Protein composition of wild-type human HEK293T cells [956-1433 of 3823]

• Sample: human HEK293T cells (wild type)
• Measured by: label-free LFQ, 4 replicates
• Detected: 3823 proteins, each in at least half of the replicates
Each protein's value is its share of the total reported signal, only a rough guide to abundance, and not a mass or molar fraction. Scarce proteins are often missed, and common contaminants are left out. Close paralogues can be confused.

gene,abundance (ppm),seen in
CDC42,160,4/4
PAK2,160,4/4
EMD,160,4/4
PAFAH1B1,160,4/4
SNW1,160,4/4
SDHB,160,4/4
TUBB8,160,4/4
MANF,160,4/4
TXLNA,160,4/4
PDAP1,160,4/4
PSMD8,160,4/4
DIAPH1,160,4/4
EEF1A2,160,4/4
RRM2,160,4/4
ADI1,160,4/4
SLIRP,160,4/4
NDUFV1,160,4/4
RAB2A,160,4/4
STAU1,160,4/4
PIN4,160,4/4
COPG2,160,4/4
SGTA,160,4/4
GOT2,160,4/4
CTSD,160,4/4
NT5DC1,160,4/4
ABHD10,160,4/4
TPD52L2,150,4/4
ATP5PB,150,4/4
COPS3,150,4/4
NAE1,150,4/4
XPNPEP1,150,4/4
PTPN11,150,4/4
MCMBP,150,4/4
CTNNA1,150,4/4
UMPS,150,4/4
CHMP4B,150,4/4
USP10,150,4/4
UQCRFS1/UQCRFS1P1,150,4/4
TOP2B,150,4/4
DTYMK,150,4/4
NCAPG,150,4/4
COPG1,150,4/4
CHCHD2/CHCHD2P9,150,4/4
PSMD14,150,4/4
PRPF6,150,4/4
ECI1,150,4/4
LSM8,150,4/4
BCCIP,150,4/4
RAB6A,150,4/4
SCAMP3,150,4/4
AGPS,150,4/4
MDC1,150,4/4
ARPC1A,150,4/4
NIPSNAP1,150,4/4
BLMH,150,4/4
HMGCS1,150,4/4
LUC7L3,150,4/4
GNB2,150,4/4
FXR1,150,4/4
EPB41,150,4/4
SRSF10,150,4/4
ATP6V1B2,150,4/4
ATP1B3,150,4/4
TUBB6,150,4/4
CDK2,150,4/4
MTHFD1L,150,4/4
ATP5PD,150,4/4
TIMM44,150,4/4
NEDD8-MDP1,150,4/4
GFPT1,150,4/4
VAPB,150,4/4
IGF2R,150,4/4
SF3B6,150,4/4
DDX42,150,4/4
RAB14,140,4/4
UBE2D2,140,4/4
DDX18,140,4/4
CUL1,140,4/4
NNT,140,4/4
RECQL,140,4/4
TFAM,140,4/4
HINT2,140,4/4
CTNNB1,140,4/4
STRBP,140,4/4
MAP2K2,140,4/4
MAT2B,140,4/4
TBCE,140,4/4
APMAP,140,4/4
UBA3,140,4/4
CPNE1,140,4/4
CARS1,140,4/4
PFKM,140,4/4
NUP98,140,4/4
HBS1L,140,4/4
TMX1,140,4/4
AIMP2,140,4/4
LRRC40,140,4/4
MRTO4,140,4/4
SRP54,140,4/4
HEATR1,140,4/4
PRPF4,140,4/4
HSD17B12,140,4/4
HMGN5,140,4/4
NUP153,140,4/4
IDH3B,140,4/4
SEC31A,140,4/4
STK26,140,4/4
EPB41L3,140,4/4
BPNT1,140,4/4
CLTB,140,4/4
PFN2,140,4/4
ERLIN2,130,4/4
TCEA1,130,4/4
KLC1,130,4/4
UGGT1,130,4/4
RFC3,130,4/4
ACAD9,130,4/4
DNAJB1,130,4/4
POLR2A,130,4/4
VRK1,130,4/4
AKAP12,130,4/4
SUCLG1,130,4/4
ZYX,130,4/4
NPM3,130,4/4
ECPAS,130,4/4
ATP5PF,130,4/4
RRP1B,130,4/4
PTMS,130,4/4
CSTF1,130,4/4
CFDP1,130,4/4
ZRANB2,130,4/4
DSTN,130,4/4
CTBP1,130,4/4
CAPZA2,130,4/4
FUCA2,130,4/4
OGDH,130,4/4
TRA2A,130,4/4
TXNDC12,130,4/4
GNPDA1,130,4/4
CIRBP,130,4/4
SUCLG2,130,4/4
MRPS22,130,4/4
SLC1A5,130,4/4
PLIN3,130,4/4
ACP1,130,4/4
CALD1,130,4/4
SLC25A24,130,4/4
CSNK2B,130,4/4
GALK1,130,4/4
LMAN2,130,4/4
SF3A2,130,4/4
RFC5,130,4/4
CSTF2,120,4/4
SCRN1,120,4/4
TIPRL,120,4/4
ZC3H15,120,4/4
DSP,120,4/4
SNX6,120,4/4
COPZ1,120,4/4
DBNL,120,4/4
AP1B1,120,4/4
MAD2L1,120,4/4
CD81,120,4/4
SEC23A,120,4/4
CNDP2,120,4/4
ACTL6A,120,4/4
SRSF4,120,4/4
AGL,120,4/4
SON,120,4/4
ARPC2,120,4/4
BASP1,120,4/4
SLC25A13,120,4/4
ELP1,120,4/4
DDX39A,120,4/4
CCAR1,120,4/4
NOMO2/NOMO3,120,4/4
ZC3HAV1,120,4/4
IDE,120,4/4
TMED10,120,4/4
CLPB,120,4/4
HNRNPH2,120,4/4
RANBP3,120,4/4
EIF2A,120,4/4
ARF4,120,4/4
ARPC3,120,4/4
AK1,120,4/4
GTF2F2,120,4/4
DRG1,120,4/4
NHERF1,120,4/4
ECI2,120,4/4
SAP18,120,4/4
SYMPK,120,4/4
TWF2,120,4/4
KPNA3,120,4/4
STUB1,120,4/4
NDUFS2,120,4/4
WDR12,120,4/4
OXSR1,120,4/4
SH3GLB1,120,4/4
NUP133,120,4/4
RAE1,120,4/4
ESYT1,120,4/4
JUP,120,4/4
TIMM8A,120,4/4
TMA7,120,4/4
TXNL1,120,4/4
CNN3,120,4/4
RNPS1,120,4/4
USP14,120,4/4
VTA1,120,4/4
CMPK1,120,4/4
PDS5A,120,4/4
MDN1,120,4/4
PLEC,110,4/4
BZW2,110,4/4
AHNAK,110,4/4
BTF3L4,110,4/4
TSFM,110,4/4
TTC1,110,4/4
SKIC8,110,4/4
CIAPIN1,110,4/4
CLUH,110,4/4
COPS6,110,4/4
CSNK2A2,110,4/4
AP3B1,110,4/4
SUMO1,110,4/4
CORO1B,110,4/4
AP3D1,110,4/4
RBM10,110,4/4
NAPA,110,4/4
RFC2,110,4/4
SLC7A5,110,4/4
PHF5A,110,4/4
ABHD14B,110,4/4
DNAAF5,110,4/4
PRPF40A,110,4/4
CARM1,110,4/4
GRB2,110,4/4
DDX23,110,4/4
SLK,110,4/4
WDHD1,110,4/4
GLUL,110,4/4
PMPCA,110,4/4
SEC24C,110,4/4
SCFD1,110,4/4
SUPT6H,110,4/4
CAPN2,110,4/4
AP1M1,110,4/4
DPM1,110,4/4
HMGA1,110,4/4
TUBG1/TUBG2,110,4/4
UBE2K,110,4/4
CEP170,110,4/4
PGP,110,4/4
HDAC1,110,4/4
PFDN6,110,4/4
THOC2,110,4/4
ACO1,110,4/4
FKBP10,110,4/4
CENPV,110,4/4
UBTF,110,4/4
SH3GL1,110,4/4
PAPSS1,110,4/4
BYSL,110,4/4
SLC25A4,110,4/4
ACTN1,110,4/4
EIF4A2,110,4/4
MYO6,110,4/4
NDRG1,110,4/4
AK4,110,4/4
BOP1,110,4/4
SRPK1,110,4/4
ADK,110,4/4
VAMP3,110,4/4
GEMIN5,110,4/4
UQCRB,110,4/4
SLC25A1,110,4/4
PPME1,100,4/4
NAT10,100,4/4
SRSF5,100,4/4
TACO1,100,4/4
LANCL1,100,4/4
PPP4C,100,4/4
RBM12,100,4/4
RAB10,100,4/4
EXOSC10,100,4/4
KIF2A,100,4/4
PNPT1,100,4/4
PEA15,100,4/4
IGF2BP2,100,4/4
RHEB,100,4/4
WDR43,100,4/4
PLOD2,100,4/4
GRWD1,100,4/4
VPS26A,100,4/4
S100A11,100,4/4
FANCI,100,4/4
S100A13,100,4/4
SNRPB2,100,4/4
DHFR,100,4/4
CNOT1,100,4/4
ILKAP,100,4/4
TMSB4X,100,4/4
HSPBP1,100,4/4
THOP1,100,4/4
EIF3J,100,4/4
ISOC1,100,4/4
UTP14A,100,4/4
DDX50,100,4/4
SAMHD1,100,4/4
NEK9,100,4/4
PYGB,99,4/4
PSMD9,99,4/4
PHPT1,99,4/4
BLVRB,99,4/4
BLVRA,99,4/4
EXOSC6,99,4/4
TIAL1,99,4/4
MYDGF,99,4/4
CLNS1A,99,4/4
FTSJ3,99,4/4
VAPA,99,4/4
PDS5B,98,4/4
CZIB,98,4/4
GTPBP4,98,4/4
STT3A,98,4/4
CTNNBL1,98,4/4
NKRF,98,4/4
TOMM22,98,4/4
SUCLA2,98,4/4
SF3B5,98,4/4
ZNF207,97,4/4
METAP1,97,4/4
ZC3H14,97,4/4
PGM2,97,4/4
ITPA,97,4/4
CDK5,97,4/4
NCKAP1,97,4/4
MCCC2,97,4/4
NAA50,97,4/4
CTBP2,97,4/4
STAG2,97,4/4
RPRD1B,97,4/4
MYG1,97,4/4
SSR4,97,4/4
ACBD3,96,4/4
SART1,96,4/4
TXNRD1,96,4/4
CPSF7,96,4/4
APPL1,96,4/4
NIP7,96,4/4
TSNAX,96,4/4
GORASP2,96,4/4
GLS,96,4/4
PGM3,96,4/4
TXN2,96,4/4
UBR4,96,4/4
HIBADH,95,4/4
TOMM34,95,4/4
ATOX1,95,4/4
PPP2R2A,95,4/4
NIT2,95,4/4
SDCBP,95,4/4
CYRIB,95,4/4
UBE2C,95,4/4
GSTK1,95,4/4
MAPK3,95,4/4
HELLS,94,4/4
FAM136A,94,4/4
TYMS,93,4/4
GNAS,93,4/4
H2AC6,93,4/4
PRRC2A,93,4/4
HSDL2,93,4/4
CDK4,93,4/4
TRIM25,93,4/4
NUCB2,93,4/4
RAD21,93,4/4
NTMT1,92,4/4
CDC73,92,4/4
CAPNS1,92,4/4
SUPT5H,92,4/4
KIF11,92,4/4
LIN7C,91,4/4
RFC4,91,4/4
FLOT2,91,4/4
MTDH,91,4/4
EML4,91,4/4
NOP2,91,4/4
LSM3,91,4/4
ADD1,91,4/4
DR1,90,4/4
MYO1C,90,4/4
GTPBP1,90,4/4
CEBPZ,90,4/4
MRPS27,89,4/4
POLD2,89,4/4
TBCD,89,4/4
AARS2,89,4/4
GATAD2B,89,4/4
DNAJC9,89,4/4
SMARCA4,89,4/4
OGA,88,4/4
PAPOLA,88,4/4
CLINT1,88,4/4
SRRM1,88,4/4
GFM1,88,4/4
DOCK7,88,4/4
FKBP5,88,4/4
EXOSC5,88,4/4
PPP1CB,87,4/4
SMNDC1,87,4/4
PPIF,87,4/4
PLOD1,87,4/4
ACACA,87,4/4
SRCAP,87,3/4
ENOPH1,87,4/4
CPSF1,87,4/4
WDR82,87,4/4
SSR1,87,4/4
BRD2,86,4/4
TTC4,86,4/4
COPS5,86,4/4
PPP1CC,86,4/4
RPP30,86,4/4
CAPN1,86,4/4
DDX27,86,4/4
EBNA1BP2,86,4/4
METAP2,86,4/4
TIMM8B,86,4/4
IK,86,4/4
TIMM50,85,4/4
SACM1L,85,4/4
MRPS17,85,4/4
CRYZ,85,4/4
TBC1D4,84,4/4
ARPC1B,84,4/4
OSBP,84,4/4
LYN,84,4/4
GNPNAT1,84,4/4
PALS2,84,4/4
LSM4,84,4/4
FBLL1,83,3/4
ZFR,83,4/4
FAM98B,83,4/4
QKI,83,4/4
BAX,83,4/4
SEC61A1,83,4/4
DNAJA2,83,4/4
COX17,83,3/4
PPIL4,83,4/4
MACROD1,83,4/4
USP22,83,4/4
TMEM245,82,2/4
IRF2BP2,82,4/4
TPP2,82,4/4
DDX47,82,4/4
PWP2,82,4/4
TRIP13,82,4/4
ROCK2,82,4/4
UFC1,82,4/4
WDR6,82,4/4
PDCD4,82,4/4
LRRFIP1,82,4/4
GMFB,82,4/4
PRPF31,82,4/4
IFT27,82,4/4
UBXN1,82,4/4
DPP3,81,4/4
RNF2,81,4/4
MOV10,81,4/4
GINS3,81,4/4
NUP160,81,4/4
RBM15,81,4/4
GET3,81,4/4
RAB21,81,4/4
CPSF3,81,4/4
COTL1,81,4/4